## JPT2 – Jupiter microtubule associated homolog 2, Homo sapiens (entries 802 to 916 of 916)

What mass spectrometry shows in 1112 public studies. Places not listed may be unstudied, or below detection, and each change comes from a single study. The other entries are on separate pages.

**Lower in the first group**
- human PC3 prostate cancer cells vs human RWPE-1 benign prostate epithelial cells | PC3 prostate cancer cells vs benign RWPE-1 cells, both in MEM | 3.3-fold (n=3)
- human ReNcell neural stem cells differentiated into neurons | day 3 vs day 0 of neuronal induction, 2D culture | 1.6-fold (n=2)
- human ReNcell neural stem cells differentiated into neurons | day 8 vs day 0 of neuronal induction, 2D culture | 1.9-fold (n=2)
- human ReNcell neural stem cells differentiated into neurons | day 18 vs day 0 of neuronal induction, 2D culture | 2.3-fold (n=2)
- human ReNcell neural stem cells differentiated into neurons | day 3 vs day 0 of neuronal induction, 3D culture | 1.7-fold (n=2); this study has 2 more such comparisons
- in vitro differentiated human SGBS adipocytes | 10 µM TBBPA vs DMSO (8 days) | 1.7-fold (n=4)
- human SH-SY5Y neuroblastoma cells | retinoic acid (7 days) vs vehicle | quantified only in vehicle 7 d (n=3)
- human SH-SY5Y neuroblastoma cells | retinoic acid in 10% FBS for 6 days vs undifferentiated | 1.8-fold (n=3)
- human SH-SY5Y neuroblastoma cells | retinoic acid then retinoic acid plus TPA in 10% FBS for 6 days vs undifferentiated | 1.7-fold (n=3)
- human SNU-C5 colorectal cancer cells | EPEC-1 TirAA infection (2 h) vs uninfected | 1.4-fold (n=2)
- human SU-DHL-6 diffuse large B cell lymphoma cells | DOT1L inhibitor plus EZH2 inhibitor vs DMSO | 1.6-fold (n=4)
- patient-derived SU-DIPGXIII diffuse midline glioma cells | FB23-2 (8 µM, 24 h) vs DMSO | 1.6-fold (n=3)
- intact dorsal forebrain-enriched telencephalic organoids grown from human H9 embryonic stem cells | day 60 vs day 40 | 1.5-fold (n=3)
- undifferentiated human THP-1 monocytic cells | 20 nm ammonium gold nanoparticles (15 µg/mL, 24 h) vs untreated | 1.5-fold (n=3)
- human THP-1 cells | Semliki Forest virus infection vs mock | 1.6-fold (n=4)
- PMA-differentiated human THP-1 macrophages | MVA infection (12 h) vs mock-infected (12 h) | 1.3-fold (n=2)
- PMA-differentiated human THP-1 macrophages vs human THP-1 cells | PMA-differentiated M0 macrophages vs undifferentiated THP-1 monocytes | 2.8-fold (n=3)
- human U937 promonocytic cells | DON plus prostratin vs untreated | 1.3-fold (n=3)
- human WaGa Merkel cell carcinoma cells | TA shRNA knockdown vs no knockdown, both with doxycycline for 9 days | 1.8-fold (n=3)
- human WaGa Merkel cell carcinoma cells | TA shRNA knockdown vs wild type (10 days) | 1.6-fold (n=3)

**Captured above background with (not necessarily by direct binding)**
- streptavidin pull-downs from human 16HBE bronchial epithelial cells | CAR-BirA BioID vs control construct | quantified only in CAR-BirA (n=4)
- streptavidin pull-downs of biotinylated proteins from human HAP1 cells | TurboID-PARP7 pull-down vs parental cells without TurboID | 22-fold (n=3)
- streptavidin pull-downs of biotinylated nuclear proteins from human HCT116 cells | RBM42-APEX2 pull-down vs parental control without APEX2, untreated | quantified only in RBM42-APEX2 untreated (n=3)
- streptavidin pull-downs of biotinylated nuclear proteins from human HCT116 cells | RBM42-APEX2 pull-down vs parental control without APEX2, both etoposide-treated | quantified only in RBM42-APEX2 etoposide (n=3)
- streptavidin pull-downs of biotinylated proteins from human HEK293 Flp-In T-REx cells carrying BirA*-FLAG-HDLBP | BirA*-FLAG-HDLBP induced (doxycycline) vs uninduced, both with biotin | quantified only in HDLBP BioID (n=2)
- streptavidin pull-downs of biotinylated proteins from human HEK293 cells | APEX2-CFTR WT pull-down vs non-transfected cells | quantified only in APEX2-CFTR WT (n=3)
- streptavidin pull-downs of biotinylated proteins from human HEK293 cells | TurboID-CFTR WT pull-down vs non-transfected cells | quantified only in TurboID-CFTR WT (n=4)
- streptavidin pull-downs of biotinylated proteins from human Flp-In T-REx HEK293 cells | TurboID-SCAPER pull-down vs untagged cells, both with combretastatin A4 | 4.1-fold (n=2)
- streptavidin pull-downs of biotinylated proteins from human HEK293 Flp-In T-REx cells | BioID2-RPA3 pull-down vs parental cells without bait, untreated | quantified only in RPA3 untreated (n=3)
- streptavidin pull-downs of biotinylated proteins from human HEK293 DPP9 knockout Flp-In T-REx cells | HA-miniTurboID-DPP9 S730A pull-down vs cells without bait, both with thapsigargin | 17-fold (n=2)
- antibody-guided proximity-labeling pull-downs from human HEK293T cells | anti-TOMM20 antibody vs control IgG | 4.5-fold (n=3)
- Af1521 macrodomain pull-downs from human HEK293T cells expressing YFP-PARP14 vs empty control-bead pull-downs from human HEK293T cells expressing YFP-PARP14 | Af1521 beads vs empty beads, with macrodomain 1 mutant PARP14 expressed | 2.1-fold (n=5, technical repeats)
- streptavidin pull-downs of biotinylated proteins from human HEK-293T cells transduced with lentiviral constructs | TurboID::SQSTM1 pull-down vs TurboID alone | 2.2-fold (n=4)
- anti-FLAG pull-downs from human HEK293T cells co-expressing FICD and PLD3 | FICD-FLAG pull-down vs untagged FICD control | 2.1-fold (n=3)
- streptavidin pull-downs of biotinylated proteins from human HEK293T cells | split TurboID tau repeat domain proximity labeling vs mock transfection | quantified only in split TurboID TauRD (n=6)
- anti-FLAG pull-downs from human HEK293T cells | NUDT5-3xFlag pull-down vs untagged control pull-down | 2.6-fold (n=3, technical repeats)
- anti-FLAG pull-downs from human HEK293T cells | NUDT5 Y74F-3xFlag pull-down vs untagged control pull-down | 2.3-fold (n=3, technical repeats)
- streptavidin pull-downs of biotinylated proteins from human Jurkat T cells | Kv1.3-TurboID fusion pull-down vs non-TurboID control pull-down | quantified only in Kv1.3-TurboID (n=3)
- BAR pull-downs from human MCF7 cells | ERα BAR vs no-primary-antibody control | 2.9-fold (n=3)
- surface-biotinylated proteins from human NCH82 glioblastoma cells | biotin-labelled surface pull-down vs no-biotin control | quantified only in NCH82 biotin (n=3)
- streptavidin pull-downs from human SH-SY5Y cells stably expressing myc-APEX2-CCNF | APEX2-CCNF biotinylation with biotin-phenol vs without biotin-phenol | quantified only in with biotin-phenol (n=3)
- streptavidin pull-downs of APEX-biotinylated proteins from tetracycline-induced human U2OS cells under sodium arsenate stress | G3BP1-APEX vs NES-APEX pull-down, both with DMSO and arsenate stress | 2.4-fold (n=3)
- streptavidin pull-downs of APEX-biotinylated proteins from tetracycline-induced human U2OS cells under sodium arsenate stress | G3BP1-APEX vs NES-APEX pull-down, both with QUMA-1 and arsenate stress | 2.3-fold (n=4)
- streptavidin pull-downs of biotin-phenol-labeled proteins from human UW228 medulloblastoma cells expressing FRS2 fusions | FRS2-APEX2 pull-down vs FRS2-mNeonGreen no-APEX control, in serum-free medium | quantified only in APEX2 serum-free (n=3)

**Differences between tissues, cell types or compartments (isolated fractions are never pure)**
- Homo sapiens | embryonal carcinoma cells vs foreskin fibroblasts | 5.3-fold higher (n=3)
- archival FFPE triple-negative breast cancer tissue, laser-microdissected cellular neighborhoods | immune-enriched vs tumor-enriched cellular neighborhood | 1.7-fold lower (n=4)
- Homo sapiens culture medium | CAF secretome vs colorectal cancer cell secretome | 1.8-fold lower (n=9)
- microdissected layers of human developing neocortex | cortical plate vs ventricular zone | 3.7-fold lower (n=4, technical repeats)
- Homo sapiens cultured cells | nucleus vs cytoplasm in mock-infected cells | 10-fold lower (n=4)
- Homo sapiens | embryonic stem cells vs foreskin fibroblasts | 4.9-fold higher (n=3)
- laser-capture microdissected formalin-fixed lung tissue from humans | epithelium overlying fibroblastic foci vs IPF alveoli | 2.3-fold higher (n=11)
- laser-microdissected epithelial cells from human fallopian tube lesions and high-grade serous carcinoma | FOXJ1-positive vs FOXJ1-negative epithelium | 1.9-fold higher (n=25)
- Homo sapiens | fibroblasts vs iPSCs | 1.6-fold lower (n=3)
- Homo sapiens | foreskin fibroblasts vs HS980 embryonic stem cells | 1.4-fold lower (n=3)
- Homo sapiens HEK293F cells | nuclear fraction vs cytoplasmic fraction | 2-fold lower (n=4)
- Homo sapiens | HepG2 cells vs PH5CH hepatocytes | 2-fold lower (n=3)
- Homo sapiens | HUVECs vs iPSCs | 3.9-fold higher (n=3)
- Homo sapiens iPSC-derived cortical neurons | neurites vs somata, wild-type ZNF804A | 1.8-fold higher (n=5)
- Homo sapiens | KURAMOCHI vs OVSAHO cells | 3.9-fold higher (n=6)
- Homo sapiens | KURAMOCHI vs NIHOVCAR3 cells | 1.6-fold higher (n=6)
- Homo sapiens | KURAMOCHI vs CAOV3 cells | 2.3-fold higher (n=6)
- human neural stem cells | nucleus vs whole cell input | 3.2-fold lower (n=4)
- human neural stem cells | nucleus vs cytosol | 3.6-fold lower (n=4)
- Homo sapiens | hSYN1::dTomato+ neurons vs SOX2::EGFP+ progenitors at day 40 | 1.4-fold lower (n=3)
- Homo sapiens | hSYN1::dTomato+ neurons vs SOX2::EGFP+ progenitors at day 60 | 1.8-fold lower (n=3)
- Homo sapiens | hSYN1::dTomato+ neurons vs SOX2::EGFP+ progenitors at day 90 | 2-fold lower (n=3)
- Homo sapiens | hSYN1::dTomato+ neurons vs SOX2::EGFP+ progenitors at day 120 | 1.7-fold lower (n=3)
- Homo sapiens | PC3 vs 22RV1 cells, both vehicle controls in full medium | 3-fold lower (n=2)
- Homo sapiens | RKO cells vs iPSCs | 1.7-fold lower (n=3)
- Homo sapiens | fibroblast-like synoviocytes vs mesenchymal stromal cells | 1.8-fold lower (n=5)
- Homo sapiens trophectoderm stem cells | extracellular vesicles vs whole cell lysate | 3.5-fold lower (n=6)

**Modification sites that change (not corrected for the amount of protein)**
- K142 acetylation (Q9H910): human HAP1 cells | MS-275 (3 µM, 24 h) vs untreated | 1.3-fold lower (n=3)
- S125 phosphorylation (Q9H910): human OVCAR5 ovarian cancer cells | cisplatin for 24 h vs untreated, V5 control cells | quantified only in V5 cisplatin 24h (n=4)
- S125 phosphorylation (Q9H910): human PANC-1 pancreatic carcinoma cells | vvDD-IL2 vaccinia virus infection vs mock | 2.1-fold lower (n=4)
- S132 phosphorylation (Q9H910): human cardiac myocytes (HCM) in culture | 10% serum (10 min) vs untreated | 2.6-fold higher (n=4)
- S132 phosphorylation (Q9H910): human D425 medulloblastoma cells | Prostetin (250 nM, 1 h) vs DMSO, both stimulated with bFGF | 1.4-fold lower (n=3)
- S132 phosphorylation (Q9H910): human ML-1 cells | 10% serum (10 min) vs untreated | 5.2-fold higher (n=4)
- S132 phosphorylation (Q9H910): human PANC-1 pancreatic carcinoma cells | vvDD-IL2 vaccinia virus infection vs mock | 1.4-fold lower (n=4)
- S144 phosphorylation (Q9H910): human BL-2 Burkitt lymphoma cells | 30 min anti-IgM stimulation vs unstimulated, both with DMSO solvent | 1.8-fold lower (n=2)
- S144 phosphorylation (Q9H910): human PANC-1 pancreatic carcinoma cells | vvDD-IL2 vaccinia virus infection vs mock | 1.8-fold lower (n=4)
- S144 phosphorylation (Q9H910): human retinal pigment epithelial cells | USP7 inhibitor (2 h) vs untreated | 1.7-fold higher (n=3)
- S144 phosphorylation (Q9H910): human retinal pigment epithelial cells | USP7 inhibitor (4 h) vs untreated | 1.5-fold higher (n=2)
- S144 phosphorylation (Q9H910): human retinal pigment epithelial cells | okadaic acid vs untreated | 1.6-fold higher (n=3)
- S30 phosphorylation (Q9H910): human BL-2 Burkitt lymphoma cells | 30 min anti-IgM stimulation vs unstimulated, both with DMSO solvent | 1.9-fold lower (n=2)
- S30 phosphorylation (Q9H910): human cardiac myocytes (HCM) in culture | 10% serum (10 min) vs untreated | 2.1-fold higher (n=4)
- S30 phosphorylation (Q9H910): human MCF7 breast cancer cells | long-term estrogen-deprived (LTED) cells in their own estrogen-free medium vs parental cells in normal medium | 5-fold lower (n=3)
- S30 phosphorylation (Q9H910): human PANC-1 pancreatic carcinoma cells | vvDD-IL2 vaccinia virus infection vs mock | 2.1-fold higher (n=4)
- S30 phosphorylation (Q9H910): human retinal pigment epithelial cells | okadaic acid vs untreated | 2-fold lower (n=3)
- S30 phosphorylation (Q9H910): human pluripotent stem cells differentiating into cerebral organoids | 8 days vs 0 min of differentiation | 1.8-fold lower (n=4)
- S30 phosphorylation (Q9H910): human SW-480 colorectal adenocarcinoma cells | LB-100 (4 µM, 12 h) vs untreated | 1.7-fold higher (n=4)
- S45 phosphorylation (Q9H910): human BL-2 Burkitt lymphoma cells | 30 min anti-IgM stimulation vs unstimulated, both with DMSO solvent | 1.5-fold higher (n=2)
- S45 phosphorylation (Q9H910): human DLD-1 cells | 10% serum (10 min) vs untreated | 14-fold higher (n=4)
- S45 phosphorylation (Q9H910): human HaCaT cells | 10% serum (10 min) vs untreated | 18-fold higher (n=4)
- S45 phosphorylation (Q9H910): human ML-1 cells | 10% serum (10 min) vs untreated | 8.5-fold higher (n=4)
- S69 phosphorylation (Q9H910): human ACHN kidney cancer cells with scrambled shRNA | 24 h after ionizing irradiation vs not irradiated, scrambled shRNA | 3.5-fold higher (n=4)
- S69 phosphorylation (Q9H910): human Jurkat T cells | activation for 6 h vs unstimulated | 4.1-fold lower (n=3)
- S69 phosphorylation (Q9H910): human Jurkat T cells | activation for 18 h vs unstimulated | 4.9-fold lower (n=3)
- S69 phosphorylation (Q9H910): human OVCAR5 ovarian cancer cells | cisplatin for 24 h vs untreated, V5-CT45 cells | 2.9-fold lower (n=4)
- S97 phosphorylation (Q9H910): human BL-2 Burkitt lymphoma cells | 30 min anti-IgM stimulation vs unstimulated, both with DMSO solvent | 1.7-fold lower (n=2)
- S97 phosphorylation (Q9H910): human cardiac myocytes (HCM) in culture | 10% serum (10 min) vs untreated | 1.6-fold lower (n=4)
- S97 phosphorylation (Q9H910): human HMEC-1 microvascular endothelial cells | cardiac progenitor cell EVs (30 min) vs PBS | 1.9-fold higher (n=3)
- S97 phosphorylation (Q9H910): human HMEC-1 microvascular endothelial cells | calcium ionophore-derived EVs (30 min) vs PBS | 2-fold higher (n=3)
- S97 phosphorylation (Q9H910): human Jurkat T cells | activation for 15 min vs unstimulated | 1.7-fold lower (n=3)
- S97 phosphorylation (Q9H910): human RPE1 epithelial cells | DYRK1B-SFB overexpression (doxycycline, 36 h) vs DYRK1B control line | 1.5-fold lower (n=2)
- S97 phosphorylation (Q9H910): differentiated human SGBS adipocytes at day 12 vs human SGBS preadipocytes | differentiated adipocytes (solvent) vs preadipocytes | 2-fold lower (n=4)
- S97 phosphorylation (Q9H910): human SW-480 colorectal adenocarcinoma cells | LB-100 (4 µM, 12 h) vs untreated | 2.9-fold higher (n=4)
- S97 phosphorylation (Q9H910): human SW837 colorectal cancer cells | MRTX1257 (72 h) vs DMSO | 1.4-fold lower (n=4)
- S97 phosphorylation (Q9H910): human U251 glioblastoma cells | 10 µM ALGERNON (72 h) vs untreated | 1.9-fold higher (n=4)
- S97 phosphorylation (Q9H910): human U2OS osteosarcoma cells | ionizing irradiation vs untreated, urea lysis | 1.6-fold lower (n=3)
- T35 phosphorylation (Q9H910): human ML-1 cells | 10% serum (10 min) vs untreated | 1.6-fold lower (n=4)
- T76 phosphorylation (Q9H910): human MIA PaCa-2 pancreatic cancer cells | MRTX1257 (24 h) vs DMSO | 1.6-fold lower (n=4)
- T76 phosphorylation (Q9H910): human SW-480 colorectal adenocarcinoma cells | LB-100 (4 µM, 12 h) vs untreated | 3.9-fold higher (n=4)
- T76 phosphorylation (Q9H910): human SW837 colorectal cancer cells | MRTX1257 (72 h) vs DMSO | 1.6-fold lower (n=4)
- T76 phosphorylation (Q9H910): human U251 glioblastoma cells | 10 µM ALGERNON (72 h) vs untreated | 2.5-fold higher (n=4)
- T76 phosphorylation (Q9H910): human U2OS osteosarcoma cells | ionizing irradiation vs untreated, RNA-Bee lysis | 4.1-fold lower (n=3)